## Sus scrofa A0A8D1IKF8 (Heterogeneous nuclear ribonucleoprotein M)

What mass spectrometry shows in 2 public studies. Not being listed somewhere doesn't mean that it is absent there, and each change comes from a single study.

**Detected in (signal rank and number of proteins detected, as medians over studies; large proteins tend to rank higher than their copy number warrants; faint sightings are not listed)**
  vocal fold — rank 510 of 1600 (1 study)
  small intestine submucosa — rank 540 of 1300 (1 study)
  heart — rank 750 of 1400 (1 study)